# Rattus norvegicus Heterogeneous nuclear ribonucleoprotein F (Hnrnpf)

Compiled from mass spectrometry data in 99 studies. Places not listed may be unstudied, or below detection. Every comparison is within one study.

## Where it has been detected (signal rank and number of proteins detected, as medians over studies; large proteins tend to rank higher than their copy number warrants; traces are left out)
• thymus [rank 53 of 3800 (1 study)]
• ovary [rank 80 of 2400 (1 study)]
• spleen [rank 130 of 2600 (1 study)]
• ependymal cells [rank 90 of 1100 (1 study)]
• heart primordium [rank 280 of 7200 (1 study)]
• bone marrow mesenchymal stromal cells [rank 280 of 7300 (1 study)]
• testis [rank 200 of 3000 (4 studies, 110 to 430)]
• lung [rank 280 of 5100 (3 studies, 260 to 320)]
• NR8383 cells [rank 240 of 3700 (2 studies, 210 to 270)]
• RCS cells [rank 240 of 3400 (1 study)]
• primitive heart tube [rank 360 of 7100 (1 study)]
• INS-1E cells [rank 350 of 6300 (2 studies, 320 to 380)]
• colon [rank 240 of 1800 (1 study)]
• INS-1 cells [rank 420 of 5000 (1 study)]
• atrial cardiomyocytes [rank 440 of 4400 (1 study)]
• cardiomyocytes [rank 400 of 3500 (4 studies, 250 to 700)]
• heart ventricle [rank 340 of 2100 (1 study)]
• INS-1 832/13 cells [rank 430 of 3200 (1 study)]
• astrocytes [rank 360 of 2200 (2 studies, 330 to 400)]
• NR8383 macrophages [rank 290 of 1300 (1 study)]
• PC12 cells [rank 480 of 3600 (3 studies, 370 to 1000)]
• periodontal ligament [rank 210 of 600 (1 study)]
• oligodendrocyte precursor cells [rank 520 of 3400 (1 study)]
• submandibular gland [rank 630 of 4700 (1 study)]
• cultured neuronal cells [rank 810 of 6300 (1 study)]
• retina [rank 270 of 690 (1 study)]
• C6 cells [rank 330 of 1100 (2 studies, 310 to 360)]
• kidney [rank 670 of 4000 (6 studies, 430 to 1000)]
• cardiac fibroblasts [rank 580 of 2800 (1 study)]
• cardiomyocyte-neuron co-culture [rank 560 of 2500 (1 study)]
• spermatids [rank 820 of 4200 (1 study)]
• bronchoalveolar lavage fluid [rank 420 of 1100 (1 study)]
• skeletal muscle [rank 680 of 2600 (2 studies, 510 to 850)]
• glomerulus [rank 1100 of 6200 (1 study)]
• spermatocytes [rank 910 of 4300 (1 study)]
• kidney tubules [rank 1100 of 5900 (1 study)]
• primary hepatocytes [rank 750 of 2200 (1 study)]
• liver [rank 920 of 3000 (14 studies, middle half 640 to 1100)]
• cortical neurons [rank 980 of 3300 (2 studies, 750 to 1200)]
• cerebral cortex [rank 1100 of 3900 (1 study)]
• biotube graft [rank 740 of 1600 (1 study)]
• Sertoli cells [rank 1200 of 4400 (1 study)]
• right atrium [rank 1500 of 5700 (1 study)]
• left atrium [rank 1600 of 5600 (1 study)]
• cerebellum molecular layer [rank 1500 of 5100 (1 study)]
• left ventricle [rank 1600 of 5400 (1 study)]
• right ventricle [rank 1600 of 5300 (1 study)]
• heart [rank 1200 of 3100 (12 studies, middle half 900 to 1500)]
• heart left ventricle [rank 1300 of 3300 (4 studies, 960 to 1600)]
• hippocampus [rank 1700 of 4800 (7 studies, 1300 to 2500)]
• frontal cortex [rank 1900 of 5800 (2 studies, 1700 to 2100)]
• cerebellar white matter [rank 1800 of 4900 (1 study)]
• brain [rank 1500 of 3000 (6 studies, 1100 to 2000)]
• neurointermediate lobe of pituitary [rank 2300 of 7400 (2 studies, 2300 to 2400)]
• trigeminal ganglion [rank 1900 of 4800 (1 study)]
• nucleus accumbens [rank 2200 of 5900 (2 studies, 1600 to 2800)]
• lateral septum [rank 2000 of 3800 (1 study)]
• medial amygdala [rank 2300 of 4500 (1 study)]
• spinal cord [rank 2700 of 6200 (3 studies, 2100 to 3300)]
• neocortex [rank 2000 of 3300 (1 study)]
• prostate [rank 2400 of 3900 (1 study)]

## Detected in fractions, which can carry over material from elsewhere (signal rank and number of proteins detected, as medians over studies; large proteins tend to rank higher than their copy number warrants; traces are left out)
• INS-1E cells, nucleus [rank 38 of 9300 (1 study)]
• spermatids, manchette [rank 97 of 1700 (1 study)]
• liver, microsomes [rank 220 of 5400 (1 study)]
• INS-1E cells, membranes [rank 450 of 9300 (1 study)]
• cardiomyocytes, membranes and myofilaments [rank 220 of 1500 (1 study)]

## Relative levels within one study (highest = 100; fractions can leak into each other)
• spleen 100, testis 81, lung 48, kidney 38, down to skeletal muscle 12
• testis 100, lung 47, kidney 42, skeletal muscle 25
• testis 100, kidney 45, liver 42, brain 25
• microvascular fragment spheroids 100, angiotumoroids 64, tumor cell spheroids 47
• fractions of INS-1E cells: nucleus 100, whole 10, membranes 7, cytoplasm 2

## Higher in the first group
• 3 days of differentiation vs undifferentiated myoblasts [membrane-enriched fraction of rat L6 myoblast cell line differentiated into myotubes]: 1.7-fold (n=3)
• 7-day myotubes vs undifferentiated myoblasts [membrane-enriched fraction of rat L6 myoblast cell line differentiated into myotubes]: 1.9-fold (n=3)

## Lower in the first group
• angiotumoroid (tumor cells plus microvascular fragments) vs microvascular fragment spheroid [angiotumoroids of primary rat breast tumor cells co-cultured with adipose-derived microvascular fragments in low-attachment culture vs spheroids of rat adipose-derived microvascular fragments grown in low-attachment culture]: 1.5-fold (n=4)

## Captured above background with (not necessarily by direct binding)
• AKAP2 immunoprecipitation vs control IgG [anti-AKAP2 immunoprecipitations from primary rat cardiac fibroblasts]: 4.6-fold (n=3)

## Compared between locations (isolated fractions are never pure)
• brain vs liver [Rattus norvegicus]: 1.5-fold lower (n=3)
• cytoplasm vs total lysate [Rattus norvegicus INS-1E cells]: 5.8-fold lower (n=3)
• membrane fraction vs total lysate [Rattus norvegicus INS-1E cells]: 1.7-fold lower (n=3)
• nucleus vs total lysate [Rattus norvegicus INS-1E cells]: 9.4-fold higher (n=3)
• liver vs brain [Rattus norvegicus]: 2.6-fold higher (n=8, technical repeats)
• skeletal muscle vs liver, both fresh frozen [Rattus norvegicus]: 2.6-fold lower (n=4)
• testis vs liver, both fresh frozen [Rattus norvegicus]: 2.9-fold higher (n=4)
• testis vs kidney [Rattus norvegicus]: 2.5-fold higher (n=4)
• testis vs liver [Rattus norvegicus]: 2.5-fold higher (n=3)

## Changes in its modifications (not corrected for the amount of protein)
• S63 phosphorylation (Q794E4): myocardial hypertrophy and fibrosis model vs control [rat cardiac cells in an in vitro model of myocardial hypertrophy and fibrosis]: 3.3-fold lower (n=3)